## EFEMP1, EGF containing fibulin extracellular matrix protein 1 in Canis lupus

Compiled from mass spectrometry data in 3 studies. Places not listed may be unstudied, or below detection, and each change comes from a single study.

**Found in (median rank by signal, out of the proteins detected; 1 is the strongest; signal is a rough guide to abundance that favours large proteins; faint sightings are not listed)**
cerebrospinal fluid	no. 48 of 1000 (1 study)
mammary tumor	no. 91 of 2000 (1 study)

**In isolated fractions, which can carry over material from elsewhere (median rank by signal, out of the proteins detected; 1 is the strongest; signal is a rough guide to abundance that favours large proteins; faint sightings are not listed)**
cerebrospinal fluid, extracellular vesicles	no. 32 of 1300 (1 study)
cerebrospinal fluid, SEC fraction 4	no. 34 of 1100 (1 study)
cerebrospinal fluid, SEC fraction 5	no. 36 of 1200 (1 study)
cerebrospinal fluid, depleted of abundant proteins	no. 56 of 1100 (1 study)
adipose-derived mesenchymal stem cells, culture medium	no. 210 of 770 (1 study)